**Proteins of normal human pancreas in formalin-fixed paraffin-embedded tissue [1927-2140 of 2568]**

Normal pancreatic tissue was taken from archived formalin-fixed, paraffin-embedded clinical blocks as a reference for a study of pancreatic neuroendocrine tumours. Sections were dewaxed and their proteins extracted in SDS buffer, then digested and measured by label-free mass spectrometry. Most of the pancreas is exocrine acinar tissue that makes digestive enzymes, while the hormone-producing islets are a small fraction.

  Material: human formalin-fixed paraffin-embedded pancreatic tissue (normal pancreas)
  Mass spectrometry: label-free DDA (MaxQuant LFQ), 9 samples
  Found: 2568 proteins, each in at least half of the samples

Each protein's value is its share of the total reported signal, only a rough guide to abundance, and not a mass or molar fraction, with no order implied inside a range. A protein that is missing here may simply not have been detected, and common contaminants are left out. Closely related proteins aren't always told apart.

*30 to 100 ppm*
gene	accession	name
ADH1C	P00326	Alcohol dehydrogenase 1C
CSNK2A2	P19784	Casein kinase II subunit alpha'
FAM98C	Q17RN3	Protein FAM98C
HLA-DRB1	P01911	HLA class II histocompatibility antigen, DRB1 beta chain

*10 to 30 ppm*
gene	accession	protein_name
ABI1	Q8IZP0	Abl interactor 1
ACOX1	Q15067	Peroxisomal acyl-coenzyme A oxidase 1
ACSF3	Q4G176	Malonate--CoA ligase ACSF3, mitochondrial
ACSL3	O95573	Fatty acid CoA ligase Acsl3
ADAM10	O14672	Disintegrin and metalloproteinase domain-containing protein 10
AGK	Q53H12	Acylglycerol kinase, mitochondrial
AGO2	Q9UKV8	Protein argonaute-2
ALCAM	Q13740	CD166 antigen
ANP32E	Q9BTT0	Acidic leucine-rich nuclear phosphoprotein 32 family member E
AP3S1	Q92572	AP-3 complex subunit sigma-1
APOA2	P02652	Apolipoprotein A-II
ARL3	P36405	ADP-ribosylation factor-like protein 3
ARMC10	Q8N2F6	Armadillo repeat-containing protein 10
ARPIN	Q7Z6K5	Arpin
ATP2B1	P20020	Plasma membrane calcium-transporting ATPase 1
ATP6	W8D5L5	ATP synthase subunit a
ATXN2L	Q8WWM7	Ataxin-2-like protein
B2R8I2	B2R8I2	Histidine-rich glycoprotein
BDH1	Q02338	D-beta-hydroxybutyrate dehydrogenase, mitochondrial
BOLA2	Q9H3K6	BolA-like protein 2
C9	P02748	Complement component C9
CAMK1D	Q8IU85	Calcium/calmodulin-dependent protein kinase type 1D
CAVIN2	O95810	Caveolae-associated protein 2
CCDC9	Q9Y3X0	Coiled-coil domain-containing protein 9
CCS	O14618	Copper chaperone for superoxide dismutase
CDS2	O95674	Phosphatidate cytidylyltransferase 2
CERS2	Q96G23	Ceramide synthase 2
CHERP	Q8IWX8	Calcium homeostasis endoplasmic reticulum protein
CHMP2A	O43633	Charged multivesicular body protein 2a
CKMT1A	P12532	Creatine kinase U-type, mitochondrial
CLDN3	O15551	Claudin-3
CNBP	P62633	CCHC-type zinc finger nucleic acid binding protein
COG4	Q6PIW8	Conserved oligomeric Golgi complex subunit 4
COX3	A0A059QTG6	Cytochrome c oxidase subunit 3
CTNNBL1	Q8WYA6	Beta-catenin-like protein 1
CTPS2	Q9NRF8	CTP synthase 2
CTSA	P10619	Lysosomal protective protein
CTSZ	Q9UBR2	Cathepsin Z
CUL2	Q13617	Cullin-2
CUL5	Q93034	Cullin-5
CUTA	O60888	Protein CutA
CZIB	Q9NWV4	CXXC motif containing zinc binding protein
DCTN4	Q9UJW0	Dynactin subunit 4
DERL1	Q9BUN8	Derlin-1
DGLUCY	Q7Z3D6	D-glutamate cyclase, mitochondrial
DHRS7B	Q6IAN0	Dehydrogenase/reductase SDR family member 7B
DHX29	Q7Z478	ATP-dependent RNA helicase DHX29
DIP2B	Q9P265	Disco-interacting protein 2 homolog B
DNAJA3	Q96EY1	DnaJ homolog subfamily A member 3, mitochondrial
DNAJC10	Q8IXB1	DnaJ homolog subfamily C member 10
DNAJC5	Q9H3Z4	DnaJ homolog subfamily C member 5
DPAGT1	Q9H3H5	UDP-N-acetylglucosamine--dolichyl-phosphate N-acetylglucosaminephosphotransferase
DUT	P33316	Deoxyuridine 5'-triphosphate nucleotidohydrolase, mitochondrial
DYNLRB1/DYNLRB2	Q9NP97	Dynein light chain roadblock-type 1
EPB41L2	O43491	Band 4.1-like protein 2
EXOC2	Q96KP1	Exocyst complex component 2
F11R	Q9Y624	Junctional adhesion molecule A
FKBP8	Q14318	Peptidyl-prolyl cis-trans isomerase FKBP8
FLII	Q13045	Protein flightless-1 homolog
FNTA	P49354	Protein farnesyltransferase/geranylgeranyltransferase type-1 subunit alpha
FTO	Q9C0B1	Alpha-ketoglutarate-dependent dioxygenase FTO
FXR1	P51114	RNA-binding protein FXR1
FYCO1	Q9BQS8	FYVE and coiled-coil domain-containing protein 1
GAK	O14976	Cyclin-G-associated kinase
GAR1	Q9NY12	H/ACA ribonucleoprotein complex subunit 1
GET3	O43681	ATPase GET3
GLYR1	Q49A26	Cytokine-like nuclear factor N-PAC
GNAO1	P09471	Guanine nucleotide-binding protein G(o) subunit alpha
GOLM1	Q8NBJ4	Golgi membrane protein 1
GOLPH3	Q9H4A6	Golgi phosphoprotein 3
GOLT1B	Q9Y3E0	Vesicle transport protein GOT1B
GOSR1	O95249	Golgi SNAP receptor complex member 1
GSTT2B/GSTT2	P0CG30	Glutathione S-transferase theta-2B
GSTZ1	O43708	Maleylacetoacetate isomerase
GUSB	P08236	Beta-glucuronidase
HBG1	P69891	Hemoglobin subunit gamma-1
HDAC6	Q9UBN7	Protein deacetylase HDAC6
HDDC2	Q7Z4H3	5'-deoxynucleotidase HDDC2
HDGFL2	Q7Z4V5	Hepatoma-derived growth factor-related protein 2
HEXA	P06865	Beta-hexosaminidase subunit alpha
HPCAL1	P37235	Hippocalcin-like protein 1
HSPA13	P48723	Heat shock 70 kDa protein 13
HSPH1	Q92598	Heat shock protein 105 kDa
IDE	P14735	Insulin-degrading enzyme
IPO9	Q96P70	Importin-9
IRGQ	Q8WZA9	Immunity-related GTPase family Q protein
ITIH1	P19827	Inter-alpha-trypsin inhibitor heavy chain H1
JCHAIN	P01591	Immunoglobulin J chain
LAMTOR1	Q6IAA8	Ragulator complex protein LAMTOR1
LANCL2	Q9NS86	LanC-like protein 2
LSM6	P62312	U6 snRNA-associated Sm-like protein LSm6
LUC7L3	O95232	Luc7-like protein 3
LYZ	P61626	Lysozyme C
M6PR	P20645	Cation-dependent mannose-6-phosphate receptor
MAPK3	P27361	Mitogen-activated protein kinase 3
MBNL1	Q9NR56	Muscleblind-like protein 1
MFF	Q9GZY8	Mitochondrial fission factor
MFGE8	Q08431	Lactadherin
MMAB	Q96EY8	Corrinoid adenosyltransferase MMAB
MRI1	Q9BV20	Methylthioribose-1-phosphate isomerase
MRPL3	P09001	Large ribosomal subunit protein uL3m
MRPL44	Q9H9J2	Large ribosomal subunit protein mL44
MRPS22	P82650	Small ribosomal subunit protein mS22
MRPS7	Q9Y2R9	Small ribosomal subunit protein uS7m
MTHFS	P49914	5-formyltetrahydrofolate cyclo-ligase
MTREX	P42285	Exosome RNA helicase MTR4
MTX1	Q13505	Metaxin-1
MYCBP	Q99417	c-Myc-binding protein
MYLK	Q15746	Myosin light chain kinase, smooth muscle
MYO18A	Q92614	Unconventional myosin-XVIIIa
MYO5A	Q9Y4I1	Unconventional myosin-Va
NAA15	Q9BXJ9	N-alpha-acetyltransferase 15, NatA auxiliary subunit
NASP	P49321	Nuclear autoantigenic sperm protein
NBAS	A2RRP1	NBAS subunit of NRZ tethering complex
NCALD	P61601	Neurocalcin-delta
ND1	A0A0N6W1Y9	NADH-ubiquinone oxidoreductase chain 1
NDUFB1	O75438	NADH dehydrogenase [ubiquinone] 1 beta subcomplex subunit 1
NDUFB8	O95169	NADH dehydrogenase [ubiquinone] 1 beta subcomplex subunit 8, mitochondrial
NEK9	Q8TD19	Serine/threonine-protein kinase Nek9
NFKB1	P19838	Nuclear factor NF-kappa-B p105 subunit
NPC2	P61916	NPC intracellular cholesterol transporter 2
NPEPL1	Q8NDH3	Probable aminopeptidase NPEPL1
NQO2	P16083	Ribosyldihydronicotinamide dehydrogenase [quinone]
NT5C	Q8TCD5	5'(3')-deoxyribonucleotidase, cytosolic type
NTPCR	Q9BSD7	Cancer-related nucleoside-triphosphatase
NUP214	P35658	Nuclear pore complex protein Nup214
NXN	Q6DKJ4	Nucleoredoxin
OCIAD2	Q56VL3	OCIA domain-containing protein 2
OSTF1	Q92882	Osteoclast-stimulating factor 1
PABPN1	Q86U42	Polyadenylate-binding protein 2
PDHX	O00330	Pyruvate dehydrogenase protein X component, mitochondrial
PFDN5	Q99471	Prefoldin subunit 5
PFKM	P08237	ATP-dependent 6-phosphofructokinase, muscle type
PGP	A6NDG6	Glycerol-3-phosphate phosphatase
PLAA	Q9Y263	Phospholipase A-2-activating protein
POLDIP2	Q9Y2S7	Polymerase delta-interacting protein 2
PPME1	Q9Y570	Protein phosphatase methylesterase 1
PPOX	P50336	Protoporphyrinogen oxidase
PRKAR2B	P31323	cAMP-dependent protein kinase type II-beta regulatory subunit
PRPF31	Q8WWY3	U4/U6 small nuclear ribonucleoprotein Prp31
PSMD10	O75832	26S proteasome non-ATPase regulatory subunit 10
PSME3	P61289	Proteasome activator complex subunit 3
PTCD3	Q96EY7	Small ribosomal subunit protein mS39
PTRHD1	Q6GMV3	Putative peptidyl-tRNA hydrolase PTRHD1
RAB3GAP2	Q9H2M9	Rab3 GTPase-activating protein non-catalytic subunit
RAD50	Q92878	DNA repair protein RAD50
RAP1GDS1	P52306	Rap1 GTPase-GDP dissociation stimulator 1
RDH14	Q9HBH5	Retinol dehydrogenase 14
RHEB	Q15382	GTP-binding protein Rheb
RMDN3	Q96TC7	Regulator of microtubule dynamics protein 3
ROCK2	O75116	Rho-associated protein kinase 2
RPA1	P27694	Replication protein A 70 kDa DNA-binding subunit
RPA2	P15927	Replication protein A 32 kDa subunit
RPRD1B	Q9NQG5	Regulation of nuclear pre-mRNA domain-containing protein 1B
RSL1D1	O76021	Ribosomal L1 domain-containing protein 1
RUFY1	Q96T51	RUN and FYVE domain-containing protein 1
SAFB	Q15424	Scaffold attachment factor B1
SEC23A	Q15436	Protein transport protein Sec23A
SEC24B	O95487	Protein transport protein Sec24B
SEC62	Q99442	Translocation protein SEC62
SEPHS2	Q99611	Selenide, water dikinase 2
SERPIND1	P05546	Heparin cofactor 2
SERPINF1	P36955	Pigment epithelium-derived factor
SGPL1	O95470	Sphingosine-1-phosphate lyase 1
SLC16A10	Q8TF71	Monocarboxylate transporter 10
SMARCA2	P51531	SWI/SNF-related matrix-associated actin-dependent regulator of chromatin subfamily A member 2
SNAP23	O00161	Synaptosomal-associated protein 23
SNX3	O60493	Sorting nexin-3
SORBS3	O60504	Vinexin
SPTBN2	O15020	Spectrin beta chain, non-erythrocytic 2
SRSF10	O75494	Serine/arginine-rich splicing factor 10
SRSF3	P84103	Serine/arginine-rich splicing factor 3
SSRP1	Q08945	FACT complex subunit SSRP1
STAM	Q92783	Signal transducing adapter molecule 1
STK24	Q9Y6E0	Serine/threonine-protein kinase 24
STK39	Q9UEW8	STE20/SPS1-related proline-alanine-rich protein kinase
STMN1	P16949	Stathmin
STXBP2	Q15833	Syntaxin-binding protein 2
SUMO2/SUMO4/SUMO3	P61956	Small ubiquitin-related modifier 2
SUOX	P51687	Sulfite oxidase, mitochondrial
SUPT5H	O00267	Transcription elongation factor SPT5
SYTL1	Q8IYJ3	Synaptotagmin-like protein 1
THYN1	Q9P016	Thymocyte nuclear protein 1
TIMM10	P62072	Mitochondrial import inner membrane translocase subunit Tim10
TIMM13	Q9Y5L4	Mitochondrial import inner membrane translocase subunit Tim13
TIMM50	Q3ZCQ8	Mitochondrial import inner membrane translocase subunit TIM50
TIPRL	O75663	TIP41-like protein
TJP1	Q07157	Tight junction protein 1
TMC4	Q7Z404	Voltage-gated chloride channel TMC4
TMED1	Q13445	Transmembrane emp24 domain-containing protein 1
TMED6	Q8WW62	Transmembrane emp24 domain-containing protein 6
TMEM126A	Q9H061	Transmembrane protein 126A
TMEM14C	Q9P0S9	Transmembrane protein 14C
TMEM167A	Q8TBQ9	Protein kish-A
TMOD1	P28289	Tropomodulin-1
TOP2B	Q02880	DNA topoisomerase 2-beta
TP53I3	Q53FA7	Quinone oxidoreductase PIG3
TP53RK	Q96S44	EKC/KEOPS complex subunit TP53RK
TUBG1/TUBG2	P23258	Tubulin gamma-1 chain
UBXN1	Q04323	UBX domain-containing protein 1
VAV2	P52735	Guanine nucleotide exchange factor VAV2
VCAN	P13611	Versican core protein
VPS25	Q9BRG1	Vacuolar protein-sorting-associated protein 25
VPS35L	Q7Z3J2	VPS35 endosomal protein-sorting factor-like
VWF	L8E853	von Willebrand factor
WDR18	Q9BV38	WD repeat-containing protein 18
WDR82	Q6UXN9	WD repeat-containing protein 82
ZFR	Q96KR1	Zinc finger RNA-binding protein
ZMPSTE24	O75844	CAAX prenyl protease 1 homolog
ZNF207	O43670	BUB3-interacting and GLEBS motif-containing protein ZNF207